Sfxn5, Sideroflexin-5, Rattus norvegicus

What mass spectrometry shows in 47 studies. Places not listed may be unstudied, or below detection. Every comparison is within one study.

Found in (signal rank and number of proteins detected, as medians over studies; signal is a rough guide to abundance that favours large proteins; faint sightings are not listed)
cerebral cortex [#550 of 3900 (1 study)]
trigeminal ganglion [#610 of 4800 (1 study)]
cerebellum molecular layer [#730 of 5100 (1 study)]
nucleus accumbens [#800 of 5900 (2 studies, 700 to 900)]
frontal cortex [#810 of 5800 (2 studies, 550 to 1100)]
hippocampus [#710 of 4400 (9 studies, middle half 550 to 820)]
medial amygdala [#740 of 4500 (1 study)]
spinal cord [#820 of 5500 (4 studies, 400 to 2100)]
cerebellar white matter [#780 of 4900 (1 study)]
spinal dorsal horn [#570 of 1700 (1 study)]
brain [#800 of 3200 (9 studies, middle half 680 to 1100)]
neocortex [#860 of 3300 (1 study)]
kidney tubules [#1200 of 5900 (1 study)]
glomerulus [#1200 of 6200 (1 study)]
lateral septum [#1100 of 3800 (1 study)]
medial prefrontal cortex [#1400 of 4500 (1 study)]
kidney [#2300 of 7600 (2 studies, 2300 to 2400)]
liver [#1900 of 4100 (5 studies, 1200 to 2300)]
primary hepatocytes [#1400 of 2200 (1 study)]
cortical neurons [#2000 of 4700 (1 study)]
neurointermediate lobe of pituitary [#3500 of 7400 (2 studies, 3500 to 3600)]
heart [#4700 of 6700 (1 study)]

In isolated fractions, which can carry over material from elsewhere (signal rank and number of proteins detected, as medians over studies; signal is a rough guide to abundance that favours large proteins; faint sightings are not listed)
hippocampus, synaptosomes [#350 of 2100 (1 study)]
frontal cortex, synaptosomes [#640 of 6700 (1 study)]
striatum, membranes [#410 of 2400 (1 study)]
hippocampus, synaptoneurosomes [#690 of 3800 (1 study)]
prefrontal cortex, synaptosomes [#500 of 1800 (1 study)]

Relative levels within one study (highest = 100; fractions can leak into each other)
brain 100, kidney 7, liver 6

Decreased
right cerebral cortex of adult rats; MCAO with 7 days reperfusion vs sham: 1.9-fold (n=4)
liver of adult female Wistar rats; pregnancy (day 18 of gestation) vs non-pregnant: 1.7-fold (n=7)

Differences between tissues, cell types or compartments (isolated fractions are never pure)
Rattus norvegicus; brain vs liver: quantified only in brain (n=3)
Rattus norvegicus; liver vs brain: 18-fold lower (n=8, technical repeats)